**Saccharomyces cerevisiae CIT3, Citrate synthase 3, mitochondrial**

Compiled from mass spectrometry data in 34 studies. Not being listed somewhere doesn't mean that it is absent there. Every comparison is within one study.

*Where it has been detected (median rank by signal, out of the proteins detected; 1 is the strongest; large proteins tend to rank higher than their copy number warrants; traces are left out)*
meiotic cells; rank 130 of 2600 (1 study)
cultured cells; rank 1000 of 3400 (24 studies, middle half 590 to 1800)

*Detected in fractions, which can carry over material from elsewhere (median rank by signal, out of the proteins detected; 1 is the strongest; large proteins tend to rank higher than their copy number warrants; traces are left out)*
cultured cells, mitochondria; rank 430 of 2600 (5 studies, 120 to 610)

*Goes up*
5 h vs 0 h in sporulation medium — diploid SK1 budding yeast cells — 3.6× (n=3)
10 h vs 0 h in sporulation medium — diploid SK1 budding yeast cells — 3.3× (n=3)
4 h at 37 °C vs 25 °C, wild type — BY4741 yeast cells grown in glycerol medium — 19× (n=4)
2 h glycerol at 37°C vs glucose, wild type — Saccharomyces cerevisiae BY4741 cells — quantified only in WT glycerol (n=4)
ethanol vs glucose as carbon source, wild type — Saccharomyces cerevisiae cells — 3× (n=4)
oleate vs glucose as carbon source — whole cells of Saccharomyces cerevisiae strain BY4741 — 2200× (n=4)
glucose starvation in SC medium for 20 h vs exponential growth in glucose medium — haploid Saccharomyces cerevisiae cells grown in SCD medium — 7.7× (n=4)

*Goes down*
nitrogen limitation (C/N 30) vs carbon limitation — Saccharomyces cerevisiae chemostat cultures at dilution rate 0.2 per hour — 13× (n=2)
nitrogen limitation (C/N 50) vs carbon limitation — Saccharomyces cerevisiae chemostat cultures at dilution rate 0.2 per hour — 18× (n=2)
nitrogen limitation (C/N 115) vs carbon limitation — Saccharomyces cerevisiae chemostat cultures at dilution rate 0.2 per hour — 20× (n=2)

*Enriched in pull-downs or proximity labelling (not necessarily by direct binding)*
intermembrane space APEX vs no APEX, wild type — streptavidin pull-downs of biotinylated proteins from isolated mitochondria of Saccharomyces cerevisiae — 5.4× (n=4)